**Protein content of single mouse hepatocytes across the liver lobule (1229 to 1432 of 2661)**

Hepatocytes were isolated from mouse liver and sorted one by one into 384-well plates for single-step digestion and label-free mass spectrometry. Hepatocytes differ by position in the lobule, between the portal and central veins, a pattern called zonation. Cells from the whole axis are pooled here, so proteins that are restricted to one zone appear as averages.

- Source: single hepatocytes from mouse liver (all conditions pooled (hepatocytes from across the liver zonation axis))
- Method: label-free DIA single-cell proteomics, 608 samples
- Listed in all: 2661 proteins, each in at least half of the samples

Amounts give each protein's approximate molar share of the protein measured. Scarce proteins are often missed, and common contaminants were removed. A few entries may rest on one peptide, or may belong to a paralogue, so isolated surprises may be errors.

| rank | gene | protein id | abundance (ppm) | seen in |
| --- | --- | --- | --- | --- |
| 1229 | Fgb | Q8K0E8 | 51 | 379/608 |
| 1230 | Mtpn | P62774 | 51 | 347/608 |
| 1231 | Scamp1 | Q8K021 | 51 | 428/608 |
| 1232 | Ptpmt1 | Q66GT5 | 51 | 537/608 |
| 1233 | Ppie | Q9QZH3 | 51 | 511/608 |
| 1234 | Dnajc25 | A2ALW5 | 50 | 562/608 |
| 1235 | Fam234a | Q8C0Z1 | 50 | 565/608 |
| 1236 | Plscr1 | Q9JJ00 | 50 | 526/608 |
| 1237 | Ddx21 | Q9JIK5 | 50 | 486/608 |
| 1238 | Hdgf | P51859 | 50 | 418/608 |
| 1239 | Iah1 | Q9DB29 | 50 | 547/608 |
| 1240 | Tardbp | Q921F2 | 50 | 371/608 |
| 1241 | Cxadr | P97792 | 50 | 537/608 |
| 1242 | Timm8a1 | Q9WVA2 | 50 | 518/608 |
| 1243 | Gpam | Q61586 | 49 | 470/608 |
| 1244 | Snrpd3 | P62320 | 49 | 518/608 |
| 1245 | Mbl1 | P39039 | 49 | 575/608 |
| 1246 | Pafah2 | Q8VDG7 | 49 | 501/608 |
| 1247 | Pgam1 | Q9DBJ1 | 49 | 421/608 |
| 1248 | Fis1 | Q9CQ92 | 49 | 521/608 |
| 1249 | Mrpl50 | Q8VDT9 | 49 | 496/608 |
| 1250 | Ruvbl1 | P60122 | 49 | 527/608 |
| 1251 | Arpc1b | Q9WV32 | 49 | 552/608 |
| 1252 | Nudt8 | Q9CR24 | 49 | 541/608 |
| 1253 | Sfxn5 | Q925N0 | 49 | 541/608 |
| 1254 | Tsfm | Q9CZR8 | 49 | 508/608 |
| 1255 | Hsd3b1 | P24815 | 49 | 509/608 |
| 1256 | Ociad2 | Q9D8W7 | 49 | 502/608 |
| 1257 | Tbl2 | Q9R099 | 49 | 449/608 |
| 1258 | Xpnpep3 | B7ZMP1 | 48 | 552/608 |
| 1259 | Jup | Q02257 | 48 | 407/608 |
| 1260 | S100a13 | P97352 | 48 | 408/608 |
| 1261 | Esd | Q9R0P3 | 48 | 510/608 |
| 1262 | Blvrb | Q923D2 | 48 | 500/608 |
| 1263 | Sdf2 | Q9DCT5 | 48 | 560/608 |
| 1264 | Erlin2 | Q8BFZ9 | 48 | 565/608 |
| 1265 | Mrps7 | Q80X85 | 48 | 409/608 |
| 1266 | Rab24 | P35290 | 48 | 526/608 |
| 1267 | G3bp1 | P97855 | 48 | 476/608 |
| 1268 | Tfrc | Q62351 | 48 | 428/608 |
| 1269 | Eif6 | O55135 | 48 | 556/608 |
| 1270 | Kars1 | Q99MN1 | 48 | 537/608 |
| 1271 | Ddah1 | Q9CWS0 | 48 | 500/608 |
| 1272 | Srprb | P47758 | 47 | 522/608 |
| 1273 | Emc3 | Q99KI3 | 47 | 494/608 |
| 1274 | Flad1 | Q8R123 | 47 | 572/608 |
| 1275 | Armc10 | Q9D0L7 | 47 | 503/608 |
| 1276 | Creg1 | O88668 | 47 | 520/608 |
| 1277 | Abcc2 | Q8VI47 | 47 | 409/608 |
| 1278 | Cpq | Q9WVJ3 | 47 | 580/608 |
| 1279 | Mcat | Q8R3F5 | 47 | 497/608 |
| 1280 | Psmd4 | O35226 | 47 | 492/608 |
| 1281 | Pex11a | Q9Z211 | 47 | 530/608 |
| 1282 | Uqcc5 | Q8C1Q6 | 47 | 492/608 |
| 1283 | Trabd | Q99JY4 | 47 | 536/608 |
| 1284 | Dcakd | Q8BHC4 | 47 | 488/608 |
| 1285 | Cstb | Q62426 | 46 | 526/608 |
| 1286 | Lyplal1 | Q3UFF7 | 46 | 526/608 |
| 1287 | Cpox | P36552 | 46 | 483/608 |
| 1288 | Maip1 | Q8BHE8 | 46 | 570/608 |
| 1289 | Pdk1 | Q8BFP9 | 46 | 475/608 |
| 1290 | Slc31a1 | Q8K211 | 46 | 337/608 |
| 1291 | Clu | Q06890 | 46 | 578/608 |
| 1292 | Snrpf | P62307 | 46 | 507/608 |
| 1293 | Paics | Q9DCL9 | 46 | 494/608 |
| 1294 | Mia2 | Q91ZV0 | 46 | 359/608 |
| 1295 | Serhl | Q9EPB5 | 46 | 483/608 |
| 1296 | Eif2s2 | Q99L45 | 46 | 449/608 |
| 1297 | Ppm1k | Q8BXN7 | 46 | 552/608 |
| 1298 | Erlin1 | Q91X78 | 46 | 503/608 |
| 1299 | Coq3 | Q8BMS4 | 46 | 544/608 |
| 1300 | Gpd1l | Q3ULJ0 | 45 | 580/608 |
| 1301 | Pkm | P52480 | 45 | 535/608 |
| 1302 | Sf3b3 | Q921M3 | 45 | 481/608 |
| 1303 | Rhot1 | Q8BG51 | 45 | 440/608 |
| 1304 | Nudt2 | P56380 | 45 | 555/608 |
| 1305 | Mrpl1 | Q99N96 | 45 | 502/608 |
| 1306 | Aurkaip1 | Q9DCJ7 | 45 | 517/608 |
| 1307 | Steap4 | Q923B6 | 44 | 572/608 |
| 1308 | Ces2e | Q8BK48 | 44 | 526/608 |
| 1309 | Srrt | Q99MR6 | 44 | 473/608 |
| 1310 | Ccdc124 | Q9D8X2 | 44 | 527/608 |
| 1311 | Csad | Q9DBE0 | 44 | 545/608 |
| 1312 | Copa | Q8CIE6 | 44 | 547/608 |
| 1313 | Sec23a | Q01405 | 44 | 529/608 |
| 1314 | Cox15 | Q8BJ03 | 44 | 518/608 |
| 1315 | Cd81 | P35762 | 44 | 565/608 |
| 1316 | Itih4 | A6X935 | 44 | 496/608 |
| 1317 | Arf4 | P61750 | 44 | 543/608 |
| 1318 | Pgls | Q9CQ60 | 43 | 480/608 |
| 1319 | Ctnnb1 | Q02248 | 43 | 424/608 |
| 1320 | Lyrm7 | Q9DA03 | 43 | 504/608 |
| 1321 | Ilvbl | Q8BU33 | 43 | 574/608 |
| 1322 | Pdxk | Q8K183 | 43 | 540/608 |
| 1323 | Dynll2 | Q9D0M5 | 43 | 396/608 |
| 1324 | Slc16a1 | P53986 | 43 | 421/608 |
| 1325 | Smim12 | Q78RX3 | 43 | 585/608 |
| 1326 | Atpaf1 | Q811I0 | 42 | 539/608 |
| 1327 | Sec14l2 | Q99J08 | 42 | 482/608 |
| 1328 | Rars1 | Q9D0I9 | 42 | 552/608 |
| 1329 | Mrps31 | Q61733 | 42 | 527/608 |
| 1330 | Coa6 | Q8BGD8 | 42 | 582/608 |
| 1331 | Coq6 | Q8R1S0 | 42 | 537/608 |
| 1332 | Dnajb12 | Q9QYI4 | 42 | 507/608 |
| 1333 | Eif3f | Q9DCH4 | 42 | 348/608 |
| 1334 | Akr1c13 | Q8VC28 | 41 | 490/608 |
| 1335 | Hars1 | Q61035 | 41 | 582/608 |
| 1336 | Dnaja1 | P63037 | 41 | 490/608 |
| 1337 | Slc22a1 | O08966 | 41 | 534/608 |
| 1338 | Mfn2 | Q80U63 | 41 | 528/608 |
| 1339 | Ddx39b | Q9Z1N5 | 41 | 535/608 |
| 1340 | Rab21 | P35282 | 41 | 572/608 |
| 1341 | Psmc4 | P54775 | 41 | 390/608 |
| 1342 | Sult1d1 | Q3UZZ6 | 41 | 487/608 |
| 1343 | Anxa5 | P48036 | 41 | 497/608 |
| 1344 | Tpm1 | P58771 | 41 | 483/608 |
| 1345 | Mrpl28 | Q9D1B9 | 41 | 508/608 |
| 1346 | Fkbp8 | O35465 | 41 | 585/608 |
| 1347 | Pex19 | Q8VCI5 | 41 | 454/608 |
| 1348 | Psma3 | O70435 | 40 | 586/608 |
| 1349 | Hdhd5 | Q91WM2 | 40 | 502/608 |
| 1350 | Dcxr | Q91X52 | 40 | 379/608 |
| 1351 | Lnpk | Q7TQ95 | 40 | 529/608 |
| 1352 | Abca6 | Q8K441 | 40 | 458/608 |
| 1353 | Map3k19 | E9Q3S4 | 40 | 505/608 |
| 1354 | Lbr | Q3U9G9 | 40 | 476/608 |
| 1355 | Aldoa | P05064 | 40 | 471/608 |
| 1356 | Hba | P01942 | 40 | 473/608 |
| 1357 | Ccs | Q9WU84 | 40 | 494/608 |
| 1358 | Ccdc167 | Q9D162 | 40 | 406/608 |
| 1359 | Ptges2 | Q8BWM0 | 40 | 567/608 |
| 1360 | Cers2 | Q924Z4 | 40 | 448/608 |
| 1361 | Tars2 | Q3UQ84 | 40 | 486/608 |
| 1362 | Pnkp | Q9JLV6 | 40 | 465/608 |
| 1363 | Trappc3 | O55013 | 40 | 506/608 |
| 1364 | Ccdc93 | Q7TQK5 | 40 | 508/608 |
| 1365 | Gstm3 | P19639 | 39 | 520/608 |
| 1366 | Ap1b1 | O35643 | 39 | 493/608 |
| 1367 | Mrps18a | Q99N85 | 39 | 455/608 |
| 1368 | Farsb | Q9WUA2 | 39 | 504/608 |
| 1369 | Serpina1e | Q00898 | 39 | 537/608 |
| 1370 | Dnajb6 | O54946 | 39 | 558/608 |
| 1371 | Lias | Q99M04 | 39 | 476/608 |
| 1372 | Psma1 | Q9R1P4 | 39 | 532/608 |
| 1373 | Akap1 | O08715 | 39 | 539/608 |
| 1374 | Pabpn1 | Q8CCS6 | 39 | 505/608 |
| 1375 | H2ax | P27661 | 39 | 493/608 |
| 1376 | Mrps11 | Q9DCA2 | 39 | 430/608 |
| 1377 | Prkar2a | P12367 | 39 | 497/608 |
| 1378 | Acly | Q91V92 | 39 | 486/608 |
| 1379 | Igfbp4 | P47879 | 39 | 505/608 |
| 1380 | Cideb | O70303 | 39 | 536/608 |
| 1381 | Cyp20a1 | Q8BKE6 | 38 | 492/608 |
| 1382 | Rab17 | P35292 | 38 | 500/608 |
| 1383 | Agk | Q9ESW4 | 38 | 555/608 |
| 1384 | Awat1 | A2ADU9 | 38 | 386/608 |
| 1385 | Mrpl46 | Q9EQI8 | 38 | 539/608 |
| 1386 | Psme1 | P97371 | 38 | 493/608 |
| 1387 | Rab10 | P61027 | 38 | 568/608 |
| 1388 | Sf3a2 | Q62203 | 38 | 496/608 |
| 1389 | Rbp4 | Q00724 | 38 | 363/608 |
| 1390 | Hnrnph1 | O35737 | 38 | 473/608 |
| 1391 | Exosc6 | Q8BTW3 | 38 | 492/608 |
| 1392 | Ube2v1 | Q9CZY3 | 38 | 406/608 |
| 1393 | Acox3 | Q9EPL9 | 38 | 517/608 |
| 1394 | Slco1a1 | Q9QXZ6 | 38 | 483/608 |
| 1395 | Stx5 | Q8K1E0 | 38 | 565/608 |
| 1396 | Pcyt2 | Q922E4 | 38 | 496/608 |
| 1397 | Psmd1 | Q3TXS7 | 38 | 532/608 |
| 1398 | Bpnt1 | Q9Z0S1 | 38 | 555/608 |
| 1399 | Gk | Q64516 | 38 | 564/608 |
| 1400 | Coq4 | Q8BGB8 | 38 | 529/608 |
| 1401 | Cpb2 | Q9JHH6 | 37 | 488/608 |
| 1402 | Lyn | P25911 | 37 | 536/608 |
| 1403 | Nucks1 | Q80XU3 | 37 | 354/608 |
| 1404 | Dpm1 | O70152 | 37 | 449/608 |
| 1405 | Gpld1 | O70362 | 37 | 538/608 |
| 1406 | Mtif3 | Q9CZD5 | 37 | 517/608 |
| 1407 | Skp1 | Q9WTX5 | 37 | 523/608 |
| 1408 | Naxd | Q9CZ42 | 37 | 463/608 |
| 1409 | Eif1 | P48024 | 37 | 369/608 |
| 1410 | Mrpl15 | Q9CPR5 | 37 | 479/608 |
| 1411 | Rpap1 | Q80TE0 | 37 | 573/608 |
| 1412 | Cystm1 | Q8K353 | 37 | 393/608 |
| 1413 | Sec61g | P60060 | 37 | 413/608 |
| 1414 | Psmd11 | Q8BG32 | 37 | 518/608 |
| 1415 | Trmt10c | Q3UFY8 | 37 | 565/608 |
| 1416 | Slc25a23 | Q6GQS1 | 37 | 542/608 |
| 1417 | Set | Q9EQU5 | 36 | 381/608 |
| 1418 | Cmbl | Q8R1G2 | 36 | 491/608 |
| 1419 | Ide | Q9JHR7 | 36 | 435/608 |
| 1420 | Mfn1 | Q811U4 | 36 | 477/608 |
| 1421 | Snrnp70 | Q62376 | 36 | 502/608 |
| 1422 | H1-2 | P15864 | 36 | 530/608 |
| 1423 | Stip1 | Q60864 | 36 | 461/608 |
| 1424 | Soat2 | O88908 | 36 | 461/608 |
| 1425 | Rcc1 | Q8VE37 | 36 | 531/608 |
| 1426 | Snap29 | Q9ERB0 | 36 | 417/608 |
| 1427 | Trim14 | Q8BVW3 | 36 | 520/608 |
| 1428 | Itih2 | Q61703 | 36 | 506/608 |
| 1429 | Napa | Q9DB05 | 36 | 534/608 |
| 1430 | C8a | Q8K182 | 36 | 564/608 |
| 1431 | Ybx3 | Q9JKB3 | 36 | 461/608 |
| 1432 | Orm1 | Q60590 | 36 | 463/608 |